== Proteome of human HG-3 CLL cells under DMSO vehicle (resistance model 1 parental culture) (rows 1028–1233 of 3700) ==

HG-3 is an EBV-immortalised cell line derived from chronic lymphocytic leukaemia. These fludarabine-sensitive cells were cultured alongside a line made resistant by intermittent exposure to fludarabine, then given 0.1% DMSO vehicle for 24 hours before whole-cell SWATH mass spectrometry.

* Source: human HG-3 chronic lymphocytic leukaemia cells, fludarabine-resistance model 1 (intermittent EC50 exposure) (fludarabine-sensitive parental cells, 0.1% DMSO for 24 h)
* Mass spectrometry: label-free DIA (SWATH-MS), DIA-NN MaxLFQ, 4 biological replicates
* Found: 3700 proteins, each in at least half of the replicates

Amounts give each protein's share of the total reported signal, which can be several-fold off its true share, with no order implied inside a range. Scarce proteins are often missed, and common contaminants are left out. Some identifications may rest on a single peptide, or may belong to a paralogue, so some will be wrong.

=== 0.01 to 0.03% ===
gene name	name
AAAS	Aladin
ABCF3	ATP-binding cassette sub-family F member 3
ACADVL	Very long-chain specific acyl-CoA dehydrogenase, mitochondrial
ACTL6A	Actin-like protein 6A
ADK	Adenosine kinase
ADRM1	Proteasomal ubiquitin receptor ADRM1
AKAP8L	A-kinase anchor protein 8-like
ALDH6A1	Methylmalonate-semialdehyde/malonate-semialdehyde dehydrogenase [acylating], mitochondrial
ANXA11	Annexin A11
APOL2	Apolipoprotein L2
APPL1	DCC-interacting protein 13-alpha
AQR	RNA helicase aquarius
ARHGAP1	Rho GTPase-activating protein 1
ARHGAP17	Rho GTPase-activating protein 17
ARHGEF1	Rho guanine nucleotide exchange factor 1
ATP1B3	Sodium/potassium-transporting ATPase subunit beta-3
ATP5PB	ATP synthase peripheral stalk subunit b, mitochondrial
ATP6V1E1	V-type proton ATPase subunit E 1
BCAT2	Branched-chain-amino-acid aminotransferase, mitochondrial
BDH1	D-beta-hydroxybutyrate dehydrogenase, mitochondrial
BLVRB	Flavin reductase (NADPH)
CARHSP1	Calcium-regulated heat-stable protein 1
CARS1	Cysteine--tRNA ligase, cytoplasmic
CDK2	Cyclin-dependent kinase 2
CDK5RAP3	CDK5 regulatory subunit-associated protein 3
CELF1	CUGBP Elav-like family member 1
CEPT1	Choline/ethanolaminephosphotransferase 1
CKAP5	Cytoskeleton-associated protein 5
COPE	Coatomer subunit epsilon
COPS2	COP9 signalosome complex subunit 2
COPS4	COP9 signalosome complex subunit 4
COPS8	COP9 signalosome complex subunit 8
COX17	Cytochrome c oxidase copper chaperone
CRIP1	Cysteine-rich protein 1
CYCS	Cytochrome c
DAP3	Small ribosomal subunit protein mS29
DIS3	Exosome complex exonuclease RRP44
DNAJB1	DnaJ homolog subfamily B member 1
DNAJC7	DnaJ homolog subfamily C member 7
DNM2	Dynamin-2
DNPEP	Aspartyl aminopeptidase
DPM1	Dolichol-phosphate mannosyltransferase subunit 1
DYNC1LI1	Cytoplasmic dynein 1 light intermediate chain 1
EBNA1BP2	Probable rRNA-processing protein EBP2
EIF3K	Eukaryotic translation initiation factor 3 subunit K
ELMO1	Engulfment and cell motility protein 1
EMC1	ER membrane protein complex subunit 1
ESD	S-formylglutathione hydrolase
EXOSC6	Exosome complex component MTR3
FAM120A	Constitutive coactivator of PPAR-gamma-like protein 1
FARSA	Phenylalanine--tRNA ligase alpha subunit
FDPS	Farnesyl pyrophosphate synthase
FKBP8	Peptidyl-prolyl cis-trans isomerase FKBP8
FRG1	Protein FRG1
FUBP3	Far upstream element-binding protein 3
GBE1	1,4-alpha-glucan-branching enzyme
GCA	Grancalcin
GDI1	Rab GDP dissociation inhibitor alpha
GM2A	Ganglioside GM2 activator
GNAS	Guanine nucleotide-binding protein G(s) subunit alpha isoforms XLas
GNB1	Guanine nucleotide-binding protein G(I)/G(S)/G(T) subunit beta-1
GON4L	GON-4-like protein
GPKOW	G-patch domain and KOW motifs-containing protein
GPS1	COP9 signalosome complex subunit 1
GRK2	Beta-adrenergic receptor kinase 1
GSDMD	Gasdermin-D
HCFC1	Host cell factor 1
IARS2	Isoleucine--tRNA ligase, mitochondrial
IDH2	Isocitrate dehydrogenase [NADP], mitochondrial
IDI1	Isopentenyl-diphosphate Delta-isomerase 1
IFI35	Interferon-induced 35 kDa protein
IL4I1	L-amino-acid oxidase
ITPA	Inosine triphosphate pyrophosphatase
JPT1	Jupiter microtubule associated homolog 1
KIF2A	Kinesin-like protein KIF2A
KTN1	Kinectin
LAMTOR1	Ragulator complex protein LAMTOR1
LAMTOR5	Ragulator complex protein LAMTOR5
LARS1	Leucine--tRNA ligase, cytoplasmic
LAS1L	Ribosomal biogenesis protein LAS1L
LSM7	U6 snRNA-associated Sm-like protein LSm7
LUC7L2	Putative RNA-binding protein Luc7-like 2
M6PR	Cation-dependent mannose-6-phosphate receptor
MANF	Mesencephalic astrocyte-derived neurotrophic factor
MAP4K1	Mitogen-activated protein kinase kinase kinase kinase 1
MCCC2	Methylcrotonoyl-CoA carboxylase beta chain, mitochondrial
ME2	NAD-dependent malic enzyme, mitochondrial
MOGS	Mannosyl-oligosaccharide glucosidase
MRPL13	Large ribosomal subunit protein uL13m
MRPL21	Large ribosomal subunit protein bL21m
MRPL58	Large ribosomal subunit protein mL62
MRPS28	Small ribosomal subunit protein bS1m
MRS2	Magnesium transporter MRS2 homolog, mitochondrial
MTHFD1L	Monofunctional C1-tetrahydrofolate synthase, mitochondrial
MX2	Interferon-induced GTP-binding protein Mx2
NADK2	NAD kinase 2, mitochondrial
NAPG	Gamma-soluble NSF attachment protein
NDUFV1	NADH dehydrogenase [ubiquinone] flavoprotein 1, mitochondrial
NHERF1	Na(+)/H(+) exchange regulatory cofactor NHE-RF1
NHP2	H/ACA ribonucleoprotein complex subunit 2
NUCKS1	Nuclear ubiquitous casein and cyclin-dependent kinase substrate 1
NUDCD1	NudC domain-containing protein 1
NUMA1	Nuclear mitotic apparatus protein 1
NUP37	Nucleoporin Nup37
NUP88	Nuclear pore complex protein Nup88
PAPSS1	Bifunctional 3'-phosphoadenosine 5'-phosphosulfate synthase 1
PCBD1	Pterin-4-alpha-carbinolamine dehydratase
PDCD11	Protein RRP5 homolog
PDE12	2',5'-phosphodiesterase 12
PELP1	Proline-, glutamic acid- and leucine-rich protein 1
PEX3	Peroxisomal biogenesis factor 3
PFKM	ATP-dependent 6-phosphofructokinase, muscle type
PGRMC2	Membrane-associated progesterone receptor component 2
PLEC	Plectin
PLIN3	Perilipin-3
PNPT1	Polyribonucleotide nucleotidyltransferase 1, mitochondrial
POLD2	DNA polymerase delta subunit 2
POLDIP2	Polymerase delta-interacting protein 2
POLR1C	DNA-directed RNA polymerases I and III subunit RPAC1
PPIH	Peptidyl-prolyl cis-trans isomerase H
PPIL1	Peptidyl-prolyl cis-trans isomerase-like 1
PPP1R7	Protein phosphatase 1 regulatory subunit 7
PPP6R1	Serine/threonine-protein phosphatase 6 regulatory subunit 1
PRDX4	Peroxiredoxin-4
PREP	Prolyl endopeptidase
PRMT1	Protein arginine N-methyltransferase 1
PRPF38B	Pre-mRNA-splicing factor 38B
PSAP	Prosaposin
PSMB10	Proteasome subunit beta type-10
PSMB4	Proteasome subunit beta type-4
PSMC5	26S proteasome regulatory subunit 8
PSMD8	26S proteasome non-ATPase regulatory subunit 8
PSMG2	Proteasome assembly chaperone 2
PSPC1	Paraspeckle component 1
PTPRC	Receptor-type tyrosine-protein phosphatase C
RAB5C	Ras-related protein Rab-5C
RAB9A	Ras-related protein Rab-9A
RAC1	Ras-related C3 botulinum toxin substrate 1
RAD21	Double-strand-break repair protein rad21 homolog
RAD50	DNA repair protein RAD50
RANGAP1	Ran GTPase-activating protein 1
RAVER1	Ribonucleoprotein PTB-binding 1
RBM12B	RNA-binding protein 12B
RBM17	Splicing factor 45
RBM25	RNA-binding protein 25
RBM39	RNA-binding protein 39
RCSD1	CapZ-interacting protein
RDH11	Retinol dehydrogenase 11
RFC2	Replication factor C subunit 2
RNF181	E3 ubiquitin-protein ligase RNF181
RPL13A	Large ribosomal subunit protein uL13
RRP15	RRP15-like protein
RUNX3	Runt-related transcription factor 3
SAMM50	Sorting and assembly machinery component 50 homolog
SCCPDH	Saccharopine dehydrogenase-like oxidoreductase
SCFD1	Sec1 family domain-containing protein 1
SERPINB10	Serpin B10
SH3BGRL	Adapter SH3BGRL
SLC25A10	Mitochondrial dicarboxylate carrier
SLC25A12	Electrogenic aspartate/glutamate antiporter SLC25A12, mitochondrial
SMARCA2	SWI/SNF-related matrix-associated actin-dependent regulator of chromatin subfamily A member 2
SMC2	Structural maintenance of chromosomes protein 2
SMC3	Structural maintenance of chromosomes protein 3
SMN1	Survival motor neuron protein
SNRNP40	U5 small nuclear ribonucleoprotein 40 kDa protein
SNX1	Sorting nexin-1
SNX5	Sorting nexin-5
SQOR	Sulfide:quinone oxidoreductase, mitochondrial
SRP72	Signal recognition particle subunit SRP72
SSB	Lupus La protein
SSR4	Translocon-associated protein subunit delta
STT3A	Dolichyl-diphosphooligosaccharide--protein glycosyltransferase subunit STT3A
SUPT4H1	Transcription elongation factor SPT4
SWAP70	Switch-associated protein 70
TARS2	Threonine--tRNA ligase, mitochondrial
TFAM	Transcription factor A, mitochondrial
TFG	Protein TFG
THOP1	Thimet oligopeptidase
TIMM44	Mitochondrial import inner membrane translocase subunit TIM44
TIMM8A	Mitochondrial import inner membrane translocase subunit Tim8 A
TMCO1	Calcium load-activated calcium channel
TMOD3	Tropomodulin-3
TOMM34	Mitochondrial import receptor subunit TOM34
TRIM22	E3 ubiquitin-protein ligase TRIM22
TRIM25	E3 ubiquitin/ISG15 ligase TRIM25
TRIM4	E3 ubiquitin-protein ligase TRIM4
TRIP10	Cdc42-interacting protein 4
TRMT10C	tRNA methyltransferase 10 homolog C
TRPV2	Transient receptor potential cation channel subfamily V member 2
TXNDC5	Thioredoxin domain-containing protein 5
UBA3	NEDD8-activating enzyme E1 catalytic subunit
UBAP2L	Ubiquitin-associated protein 2-like
UBE2I	SUMO-conjugating enzyme UBC9
UBTF	Nucleolar transcription factor 1
UGGT1	UDP-glucose:glycoprotein glucosyltransferase 1
USO1	General vesicular transport factor p115
USP39	Ubiquitin carboxyl-terminal hydrolase 39
UTP18	U3 small nucleolar RNA-associated protein 18 homolog
UTP4	U3 small nucleolar RNA-associated protein 4 homolog
VBP1	Prefoldin subunit 3
WBP11	WW domain-binding protein 11
WDFY4	WD repeat- and FYVE domain-containing protein 4
XPO5	Exportin-5
ZC3H15	Zinc finger CCCH domain-containing protein 15
ZMPSTE24	CAAX prenyl protease 1 homolog
ZPR1	Zinc finger protein ZPR1